TNKS2 Poly [ADP-ribose] polymerase tankyrase-2, Homo sapiens

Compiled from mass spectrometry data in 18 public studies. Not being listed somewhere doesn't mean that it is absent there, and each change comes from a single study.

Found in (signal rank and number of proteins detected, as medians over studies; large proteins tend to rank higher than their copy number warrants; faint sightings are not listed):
naive pluripotent stem cells  #1800 of 4300 (1 study)
pluripotent stem cells  #2500 of 5600 (1 study)
HFFF-TERT fibroblasts (Homo sapiens with human cytomegalovirus)  #3300 of 5800 (1 study)
MDA-MB-468 cells  #5400 of 11000 (1 study)
HCT116 cells  #4500 of 6800 (2 studies, 4000 to 5000)
urothelial cells  #5000 of 7500 (1 study)
urothelial cells (Homo sapiens with BK polyomavirus)  #5100 of 7500 (1 study)
Huh7 cells  #7100 of 11000 (1 study)
HEK293 cells  #7400 of 11000 (1 study)

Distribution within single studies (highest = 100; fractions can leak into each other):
T47D cells 100, HCC1143 cells 61, CAL-51 cells 58, HCC1419 cells 55, down to BT-20 cells 49

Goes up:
human ALL-SIL T-cell acute lymphoblastic leukemia cells | triciribine (6 h) vs DMSO (6 h) | 1.4-fold (n=4)
human IMR90 lung fibroblasts | 8 uM Bortezomib (4 h) vs untreated, proliferative cells | 2.5-fold (n=4)
human PSN1 pancreatic cancer cells | JNJ-64619178 plus indisulam (96 h) vs DMSO | 1.8-fold (n=8)
human SEM B-cell acute lymphoblastic leukemia cells carrying an auxin-inducible degron on CTCF | CTCF degradation by IAA (48 h) vs untreated | 1.3-fold (n=3)

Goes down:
human HEK cells with inducible His-tagged AFG3L2 | doxycycline-induced AFG3L2 E408Q vs uninduced (DMSO) | 1.6-fold (n=5)
human HEK cells with inducible His-tagged SPG7 | doxycycline-induced SPG7 E409Q vs uninduced (DMSO) | 2.4-fold (n=5)

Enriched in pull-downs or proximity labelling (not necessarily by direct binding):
anti-V5 pull-downs from native lysates of human HEK293 cells transfected with EGFP or FIH-V5 | FIH-V5 pull-down vs EGFP control, native lysis | quantified only in FIH-V5 bait (n=4)
Af1521 macrodomain pull-downs from human HEK293T cells expressing YFP-PARP14 vs empty control-bead pull-downs from human HEK293T cells expressing YFP-PARP14 | Af1521 beads vs empty beads, with wild-type PARP14 expressed | quantified only in WT Af1521 (n=5, technical repeats)
Af1521 macrodomain pull-downs from human HEK293T cells expressing YFP-PARP14 vs empty control-bead pull-downs from human HEK293T cells expressing YFP-PARP14 | Af1521 beads vs empty beads, with macrodomain 1 mutant PARP14 expressed | quantified only in MD1 Af1521 (n=5, technical repeats)
streptavidin pull-downs of biotinylated AviTag-ubiquitin from human HEK293T cells co-expressing HA-BirA fusions | BirA-TRIM2 wild type vs BirA alone, no proteasome inhibitor | 3.4-fold (n=2)
Strep-Tactin pull-downs from human Jurkat T cells | ARHGAP45-OST pull-down vs untagged control pull-down, 2 min anti-CD3 | quantified only in bait 2 min (n=3)
APEX2 proximity-labelling streptavidin pull-downs from human U2OS Flp-In T-REx cells expressing mitochondria-anchored FRB-FIS1 | APEX2-ULK1 wild type vs APEX2 alone, both tethered to mitochondria | quantified only in ULK1 wild-type (n=3)